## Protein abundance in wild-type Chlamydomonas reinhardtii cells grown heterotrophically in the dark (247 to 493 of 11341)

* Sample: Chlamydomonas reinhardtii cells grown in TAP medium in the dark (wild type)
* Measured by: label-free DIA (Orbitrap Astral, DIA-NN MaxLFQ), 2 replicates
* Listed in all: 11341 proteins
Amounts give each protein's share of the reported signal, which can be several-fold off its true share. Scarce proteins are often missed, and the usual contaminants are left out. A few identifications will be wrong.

247. CHLRE_16g675550v5 (peptidylprolyl isomerase)	0.087%
248. THI1 (Thiamine thiazole synthase, chloroplastic)	0.087%
249. CHLRE_02g077300v5 (rRNA 2'-O-methyltransferase fibrillarin)	0.086%
250. CHLRE_08g380250v5 (CP12 domain-containing protein)	0.086%
251. Cre02.g080650_4532.1.p	0.085%
252. CHLRE_02g108850v5 (Large ribosomal subunit protein bL17c)	0.085%
253. CHLRE_02g143250v5 (Isopropylmalate dehydrogenase-like domain-containing protein)	0.085%
254. CHLRE_13g583550v5 (Chloroplast vesicle-inducing protein in plastids 1)	0.085%
255. CHLRE_12g498250v5 (Uncharacterized protein)	0.084%
256. CHLRE_04g231222v5 (SRCR domain-containing protein)	0.084%
257. CHLRE_02g142687v5 (ADP-ribosylation factor)	0.084%
258. PETO (Cytochrome b6-f complex subunit petO, chloroplastic)	0.084%
259. CHLRE_09g415950v5 (Large ribosomal subunit protein uL6 alpha-beta domain-containing protein)	0.084%
260. Cre09.g410700_4532.1.p	0.083%
261. CHLRE_06g259850v5 (Uncharacterized protein)	0.083%
262. Cre03.g154350_4532.1.p	0.083%
263. CHLRE_07g352850v5 (Uncharacterized protein)	0.083%
264. CHLRE_12g489153v5 (60S ribosomal protein L31)	0.083%
265. CreCp.g802273_4532.1.p	0.082%
266. CreCp.g802277_4532.1.p	0.082%
267. CHLRE_14g612450v5 (Large ribosomal subunit protein uL15/eL18 domain-containing protein)	0.082%
268. CHLRE_08g358562v5 (20 kDa chaperonin, chloroplastic)	0.082%
269. CHLRE_03g193750v5 (Aminomethyltransferase)	0.081%
270. CHLRE_06g278185v5 (UDP-glucose 6-dehydrogenase)	0.081%
271. CHLRE_09g416350v5 (Uncharacterized protein)	0.081%
272. CHLRE_03g193800v5 (asparagine--tRNA ligase)	0.081%
273. CHLRE_09g415550v5 (Uncharacterized protein)	0.08%
274. Cre02.g088200_4532.1.p	0.08%
275. CreCp.g802299_4532.1.p	0.08%
276. CreCp.g802310_4532.1.p	0.079%
277. ch3-II (Histone H3 type 2)	0.079%
278. CHLRE_07g325400v5 (3-isopropylmalate dehydrogenase)	0.078%
279. CHLRE_09g416050v5 (argininosuccinate synthase)	0.078%
280. CHLRE_12g485800v5 (AAA+ ATPase domain-containing protein)	0.078%
281. CHLRE_05g233050v5 (Uncharacterized protein)	0.078%
282. Cre07.g800769_4532.1.p	0.077%
283. CHLRE_02g113200v5 (Glutamine synthetase)	0.077%
284. CHLRE_03g202113v5 (Phosphoribosylaminoimidazole-succinocarboxamide synthase, chloroplastic)	0.077%
285. CHLRE_01g039300v5 (Polyadenylate-binding protein)	0.077%
286. CHLRE_14g619133v5 (Succinate dehydrogenase [ubiquinone] flavoprotein subunit, mitochondrial)	0.076%
287. CHLRE_01g013700v5 (Uncharacterized protein)	0.076%
288. PURA (Adenylosuccinate synthetase, chloroplastic)	0.075%
289. CHLRE_02g078300v5 (Glutathione peroxidase)	0.075%
290. CHLRE_03g197050v5 (Core Histone H2A/H2B/H3 domain-containing protein)	0.075%
291. CHLRE_10g423650v5 (Large ribosomal subunit protein uL11c)	0.074%
292. CHLRE_16g661450v5 (Core Histone H2A/H2B/H3 domain-containing protein)	0.074%
293. CHLRE_04g231516v5 (BTB domain-containing protein)	0.074%
294. CHLRE_12g537200v5 (2-oxoglutarate dehydrogenase, mitochondrial)	0.074%
295. CHLRE_03g189800v5 (peptidylprolyl isomerase)	0.073%
296. CHLRE_02g142206v5 (Uncharacterized protein)	0.073%
297. PORA (Protochlorophyllide reductase, chloroplastic)	0.072%
298. CHLRE_03g193850v5 (Succinate--CoA ligase [ADP-forming] subunit alpha, mitochondrial)	0.072%
299. petC (Cytochrome b6-f complex iron-sulfur subunit, chloroplastic)	0.071%
300. CHLRE_01g034400v5 (6-phosphogluconolactonase)	0.071%
301. CHLRE_03g164000v5 (Uncharacterized protein)	0.07%
302. CHLRE_12g523850v5 (mitochondrial processing peptidase)	0.07%
303. CHLRE_11g479500v5 (Large ribosomal subunit protein uL4c)	0.07%
304. CHLRE_01g050950v5 (Geranylgeranyl diphosphate reductase, chloroplastic)	0.07%
305. CHLRE_12g529400v5 (40S ribosomal protein S27)	0.07%
306. CHLRE_16g659950v5 (Uncharacterized protein)	0.07%
307. CHLRE_06g264350v5 (Uncharacterized protein)	0.069%
308. CHLRE_04g214503v5 (40S ribosomal protein S12)	0.069%
309. CHLRE_01g061077v5 (Uncharacterized protein)	0.069%
310. CHLRE_06g261450v5 (Uncharacterized protein)	0.069%
311. Cre06.g307500_4532.1.p	0.069%
312. CHLRE_10g433950v5 (Cyanobacterial aminoacyl-tRNA synthetase CAAD domain-containing protein)	0.068%
313. CHLRE_03g178450v5 (Protein groES)	0.068%
314. CHLRE_11g468950v5 (Complex III subunit 9)	0.068%
315. CHLRE_17g713350v5 (Uncharacterized protein)	0.067%
316. CHLRE_17g734450v5 (Uncharacterized protein)	0.067%
317. CHLRE_08g359350v5 (Biotin carboxylase)	0.067%
318. Cre09.g800985_4532.1.p	0.067%
319. CHLRE_03g190850v5 (Uncharacterized protein)	0.067%
320. CHLRE_01g004500v5 (Aconitase/3-isopropylmalate dehydratase large subunit alpha/beta/alpha domain-containing protein)	0.067%
321. CreCp.g802274_4532.1.p	0.067%
322. CHLRE_05g237450v5 (Sigma 54 modulation/S30EA ribosomal protein C-terminal domain-containing protein)	0.066%
323. Cre07.g336950_4532.1.p	0.066%
324. CHLRE_16g680000v5 (Uncharacterized protein)	0.066%
325. CHLRE_12g520600v5 (Uncharacterized protein)	0.065%
326. Cre16.g664550_4532.1.p	0.065%
327. CHLRE_03g187450v5 (ribose-5-phosphate isomerase)	0.065%
328. CHLRE_06g264200v5 (Succinate dehydrogenase [ubiquinone] iron-sulfur subunit, mitochondrial)	0.065%
329. CHLRE_02g077850v5 (Uncharacterized protein)	0.064%
330. Cre06.g252650_4532.1.p	0.064%
331. CHLRE_09g411900v5 (Serine hydroxymethyltransferase)	0.064%
332. CreCp.g802304_4532.1.p	0.064%
333. CHLRE_12g494750v5 (Uncharacterized protein)	0.063%
334. Cre12.g546550_4532.1.p	0.063%
335. CHLRE_02g098250v5 (DUF2470 domain-containing protein)	0.063%
336. CHLRE_02g076350v5 (Vacuolar proton pump subunit B)	0.063%
337. CHLRE_13g562850v5 (Uncharacterized protein)	0.063%
338. CHLRE_07g339150v5 (Uncharacterized protein)	0.062%
339. Cre06.g253350_4532.1.p	0.062%
340. CHLRE_03g182150v5 (TPM domain-containing protein)	0.062%
341. CreCp.g802278_4532.1.p	0.061%
342. CHLRE_12g500500v5 (Methyltransferase)	0.061%
343. CHLRE_06g272850v5 (Uncharacterized protein)	0.061%
344. CHLRE_03g172000v5 (3-oxoacyl-[acyl-carrier-protein] reductase)	0.061%
345. CHLRE_12g510650v5 (fructose-bisphosphatase)	0.061%
346. CHLRE_17g721300v5 (Uncharacterized protein)	0.061%
347. Cre09.g387800_4532.1.p	0.06%
348. GSA (Glutamate-1-semialdehyde 2,1-aminomutase, chloroplastic)	0.059%
349. CHLRE_07g349350v5 (Uncharacterized protein)	0.059%
350. CHLRE_12g557600v5 (adenylate kinase)	0.058%
351. CHLRE_12g509750v5 (Uncharacterized protein)	0.058%
352. Cre16.g691850_4532.1.p	0.058%
353. CreCp.g802330_4532.1.p	0.058%
354. Cre07.g357200_4532.1.p	0.057%
355. CHLRE_05g233800v5 (Glycine--tRNA ligase)	0.057%
356. CHLRE_15g643550v5 (pyridoxal 5'-phosphate synthase (glutamine hydrolyzing))	0.057%
357. CHLRE_17g719000v5 (RNA helicase)	0.057%
358. CHLRE_02g076250v5 (Elongation factor G, chloroplastic)	0.057%
359. Cre07.g356350_4532.1.p	0.056%
360. CHLRE_06g293150v5 (Phosphoglycerate mutase)	0.056%
361. CHLRE_03g157700v5 (Uncharacterized protein)	0.056%
362. CHLRE_07g331550v5 (Phosphoserine aminotransferase)	0.056%
363. CHLRE_12g497300v5 (Rhodanese domain-containing protein)	0.056%
364. CHLRE_16g651550v5 (Uncharacterized protein)	0.056%
365. CHLRE_01g045550v5 (Sugar phosphate transporter domain-containing protein)	0.056%
366. CHLRE_16g677000v5 (Uncharacterized protein)	0.056%
367. CHLRE_06g272050v5 (phosphoglycerate mutase (2,3-diphosphoglycerate-independent))	0.055%
368. CHLRE_12g494450v5 (30S ribosomal protein S16, chloroplastic)	0.055%
369. CHLRE_06g273600v5 (Uncharacterized protein)	0.055%
370. CHLRE_03g203850v5 (sulfate adenylyltransferase)	0.055%
371. CHLRE_10g452350v5 (Uncharacterized protein)	0.055%
372. RPL44 (Large ribosomal subunit protein eL42)	0.055%
373. CHLRE_06g278210v5 (phosphoglucomutase (alpha-D-glucose-1,6-bisphosphate-dependent))	0.054%
374. CHLRE_16g695050v5 (Uncharacterized protein)	0.054%
375. CHLRE_16g675850v5 (Acyl-CoA dehydrogenase)	0.054%
376. CHLRE_06g275100v5 (RRM domain-containing protein)	0.053%
377. CHLRE_17g734500v5 (Uncharacterized protein)	0.053%
378. CreCp.g802303_4532.1.p	0.053%
379. CHLRE_09g395350v5 (Uncharacterized protein)	0.052%
380. CHLRE_12g511900v5 (Ribulose-phosphate 3-epimerase)	0.052%
381. CHLRE_11g467723v5 (3-oxoacyl-[acyl-carrier-protein] synthase)	0.052%
382. CHLRE_10g433600v5 (methylenetetrahydrofolate reductase (NADH))	0.051%
383. CHLRE_09g401886v5 (Cytochrome c peroxidase, mitochondrial)	0.051%
384. CHLRE_17g715250v5 (Biotin carboxyl carrier protein of acetyl-CoA carboxylase)	0.05%
385. CHLRE_10g441400v5 (Nop domain-containing protein)	0.05%
386. CHLRE_12g537581v5 (MGS-like domain-containing protein)	0.05%
387. Cre01.g029300_4532.1.p	0.05%
388. CHLRE_08g365692v5 (Uncharacterized protein)	0.05%
389. CreCp.g802268_4532.1.p	0.05%
390. CHLRE_06g256250v5 (Maintenance of Photosystem II under High light 2 C-terminal domain-containing protein)	0.05%
391. Cre02.g087700_4532.1.p	0.05%
392. CHLRE_03g199900v5 (eIF-4F 25 kDa subunit)	0.05%
393. CHLRE_09g416150v5 (Mitochondrial NADH:ubiquinone oxidoreductase 19 kDa subunit)	0.049%
394. CHLRE_08g358580v5 (Carbamoyl phosphate synthase arginine-specific large chain, chloroplastic)	0.049%
395. CHLRE_09g389689v5 (aspartate-semialdehyde dehydrogenase)	0.049%
396. CHLRE_03g156250v5 (Ysc84 actin-binding domain-containing protein)	0.049%
397. Cre15.g638500_4532.1.p	0.049%
398. CHLRE_01g016514v5 (Dihydrolipoyl dehydrogenase)	0.049%
399. CHLRE_01g020305v5 (Uncharacterized protein)	0.049%
400. CHLRE_02g084000v5 (Uncharacterized protein)	0.049%
401. YPTC1 (GTP-binding protein YPTC1)	0.049%
402. CHLRE_12g532450v5 (UDP-glucose 6-dehydrogenase)	0.048%
403. CHLRE_12g499800v5 (Uncharacterized protein)	0.048%
404. PETF (Ferredoxin, chloroplastic)	0.048%
405. CHLRE_12g490350v5 (4-hydroxy-3-methylbut-2-en-1-yl diphosphate synthase (ferredoxin), chloroplastic)	0.048%
406. CHLRE_16g690431v5 (FAD-binding domain-containing protein)	0.047%
407. ATPF2 (ATP synthase subunit b', chloroplastic)	0.047%
408. CHLRE_06g285401v5 (Uncharacterized protein)	0.047%
409. CHLRE_09g392867v5 (Uncharacterized protein)	0.047%
410. CHLRE_06g254400v5 (fumarate hydratase)	0.047%
411. CHLRE_06g262700v5 (Cytochrome b-c1 complex subunit 7)	0.046%
412. CHLRE_03g144627v5 (plant cystathionine gamma-synthase)	0.045%
413. CHLRE_12g534800v5 (Glycine cleavage system P protein)	0.045%
414. CHLRE_17g734200v5 (Aminotransferase class I/classII large domain-containing protein)	0.045%
415. CreCp.g802276_4532.1.p	0.045%
416. CHLRE_16g663900v5 (Porphobilinogen deaminase, chloroplastic)	0.045%
417. CHLRE_06g249250v5 (Ribosomal protein eL8/eL30/eS12/Gadd45 domain-containing protein)	0.045%
418. CHLRE_01g033550v5 (protein disulfide-isomerase)	0.044%
419. CHLRE_11g477850v5 (Uncharacterized protein)	0.044%
420. CHLRE_02g091050v5 (Delta-aminolevulinic acid dehydratase)	0.044%
421. CHLRE_03g202950v5 (Calmodulin)	0.044%
422. CHLRE_13g568800v5 (Mitochondrial NADH:ubiquinone oxidoreductase 18 kDa subunit)	0.044%
423. CHLRE_11g481126v5 (Oxidoreductase FAD/NAD(P)-binding domain-containing protein)	0.044%
424. CHLRE_09g386758v5 (Acetolactate synthase)	0.043%
425. CHLRE_16g691000v5 (Elongation factor P)	0.043%
426. CHLRE_01g020350v5 (Uncharacterized protein)	0.043%
427. CHLRE_16g689871v5 (isoleucine--tRNA ligase)	0.043%
428. Cre06.g272900_4532.1.p	0.043%
429. CHLRE_17g703700v5 (Succinate--CoA ligase [ADP-forming] subunit beta, mitochondrial)	0.043%
430. CHLRE_03g177200v5 (RRM domain-containing protein)	0.043%
431. TRXH (Thioredoxin H-type)	0.043%
432. CHLRE_12g526800v5 (6-phosphogluconate dehydrogenase, decarboxylating)	0.043%
433. CHLRE_12g525200v5 (Nucleolar protein 56)	0.042%
434. CHLRE_17g723650v5 (acetyl-CoA C-acyltransferase)	0.042%
435. CHLRE_06g308500v5 (Carbamoyl phosphate synthase arginine-specific small chain)	0.042%
436. CHLRE_17g720050v5 (AAA+ ATPase domain-containing protein)	0.042%
437. Cre02.g073550_4532.1.p	0.042%
438. CHLRE_06g269950v5 (Uncharacterized protein)	0.042%
439. CHLRE_02g080700v5 (Uncharacterized protein)	0.042%
440. CHLRE_06g269650v5 (CBM20 domain-containing protein)	0.042%
441. CHLRE_16g652550v5 (KOW domain-containing protein)	0.042%
442. CHLRE_12g490500v5 (Uncharacterized protein)	0.042%
443. CHLRE_05g242400v5 (Uncharacterized protein)	0.041%
444. CHLRE_07g325734v5 (Nucleoside diphosphate kinase)	0.041%
445. CHLRE_10g447100v5 (Mitochondrial glycoprotein)	0.041%
446. CHLRE_12g494850v5 (adenylate kinase)	0.041%
447. CHLRE_02g104900v5 (Obg-like ATPase 1)	0.041%
448. CHLRE_03g198850v5 (PsbP C-terminal domain-containing protein)	0.041%
449. CHLRE_12g519950v5 (adenylate kinase)	0.041%
450. CHLRE_01g021251v5 (argininosuccinate lyase)	0.041%
451. CHLRE_17g721500v5 (Starch synthase, chloroplastic/amyloplastic)	0.041%
452. CHLRE_12g543850v5 (Mediator complex subunit Med12 domain-containing protein)	0.041%
453. CHLRE_03g194200v5 (pyruvate dehydrogenase (acetyl-transferring))	0.041%
454. CHLRE_06g269050v5 (NAD(P)-binding domain-containing protein)	0.04%
455. CHLRE_10g423250v5 (Malate dehydrogenase)	0.04%
456. CHLRE_12g534450v5 (Uncharacterized protein)	0.04%
457. CHLRE_04g226850v5 (Uncharacterized protein)	0.04%
458. CHLRE_08g362450v5 (Alpha-amylase)	0.04%
459. CHLRE_01g055453v5 (ACT domain-containing protein)	0.04%
460. Cre04.g229300_4532.1.p	0.04%
461. CHLRE_03g197450v5 (JmjC domain-containing protein)	0.039%
462. CreCp.g802264_4532.1.p	0.039%
463. CHLRE_03g175400v5 (Glucose-6-phosphate isomerase)	0.039%
464. CreCp.g802279_4532.1.p	0.039%
465. CHLRE_02g142800v5 (Uncharacterized protein)	0.039%
466. CHLRE_01g054850v5 (Uncharacterized protein)	0.039%
467. CHLRE_18g749847v5 (Dihydrolipoyl dehydrogenase)	0.039%
468. CHLRE_01g010400v5 (Uncharacterized protein)	0.039%
469. CHLRE_04g217932v5 (50S ribosomal protein L35)	0.039%
470. CHLRE_14g621650v5 (Malonyl-CoA:ACP transacylase (MAT) domain-containing protein)	0.039%
471. PETs (Polyprotein of EF-Ts, chloroplastic)	0.038%
472. CHLRE_06g273000v5 (Uncharacterized protein)	0.038%
473. CHLRE_02g099850v5 (Pyruvate dehydrogenase E1 component subunit alpha)	0.038%
474. CHLRE_02g118850v5 (Uncharacterized protein)	0.038%
475. Cre06.g309100_4532.1.p	0.038%
476. CHLRE_03g189300v5 (Plastid lipid-associated protein/fibrillin conserved domain-containing protein)	0.038%
477. CHLRE_03g193950v5 (Ferredoxin-thioredoxin reductase catalytic chain, chloroplastic)	0.038%
478. CHLRE_16g677450v5 (glucose-6-phosphate 1-epimerase)	0.038%
479. CHLRE_02g101400v5 (Clathrin heavy chain)	0.038%
480. CHLRE_01g051500v5 (Uncharacterized protein)	0.037%
481. CHLRE_16g693700v5 (UBC core domain-containing protein)	0.037%
482. CreCp.g802288_4532.1.p	0.037%
483. CHLRE_17g726850v5 (TROVE domain-containing protein)	0.037%
484. CHLRE_10g456050v5 (NAD(P)H dehydrogenase (quinone))	0.037%
485. Cre15.g801777_4532.1.p	0.037%
486. CHLRE_01g019250v5 (NAD-dependent epimerase/dehydratase domain-containing protein)	0.037%
487. CHLRE_07g325500v5 (magnesium chelatase)	0.037%
488. Cre09.g394750_4532.1.p	0.037%
489. CHLRE_11g467700v5 (Uroporphyrinogen decarboxylase)	0.036%
490. CHLRE_01g050550v5 (Iron-binding zinc finger CDGSH type domain-containing protein)	0.036%
491. CHLRE_06g264300v5 (30S ribosomal protein S15)	0.036%
492. CHLRE_16g673729v5 (Uncharacterized protein)	0.036%
493. CHLRE_10g450400v5 (NADH:ubiquinone oxidoreductase 24 kD subunit)	0.036%